# POFUT1 (GDP-fucose protein O-fucosyltransferase 1) in Sus scrofa [A0A8D0USJ8]

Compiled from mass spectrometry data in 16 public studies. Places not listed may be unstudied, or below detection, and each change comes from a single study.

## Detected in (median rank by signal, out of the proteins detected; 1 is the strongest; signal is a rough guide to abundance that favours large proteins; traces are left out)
granulosa cells [rank 600 of 3700 (2 studies, 570 to 640)]
pituitary gland [rank 1100 of 6400 (1 study)]
IPEC-J2 cells [rank 780 of 2000 (1 study)]
longissimus dorsi muscle [rank 1900 of 5100 (1 study)]
left atrium [rank 2000 of 5200 (1 study)]
right ventricle [rank 2000 of 5000 (1 study)]
pancreas [rank 2400 of 6500 (2 studies, 2000 to 2800)]
pancreatic ductal organoids [rank 2700 of 8300 (1 study)]
airway leukocytes [rank 1500 of 2400 (1 study)]
left ventricle [rank 2200 of 5000 (1 study)]
IPEC-J2 cells (Sus scrofa with Salmonella enterica) [rank 1400 of 2100 (1 study)]
right atrium [rank 2300 of 5200 (1 study)]
anterior pituitary cells [rank 2700 of 6400 (1 study)]
lung [rank 1600 of 2400 (1 study)]
kidney [rank 2200 of 3300 (1 study)]
skeletal muscle [rank 2100 of 3000 (1 study)]
proximal colon [rank 2400 of 3500 (1 study)]
liver [rank 3200 of 5600 (1 study)]
lung [rank 2900 of 4600 (1 study)]

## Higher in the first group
skeletal muscle (tibialis cranialis) of 3.5-month-old pigs; Duchenne muscular dystrophy model (DMD exon 52 deletion) vs wild type: 1.7-fold (n=3)

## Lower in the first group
longissimus dorsi muscle of small-body Lijiang pigs; 6 months vs 0 months old, small-body Lijiang pigs: 1.9-fold (n=3)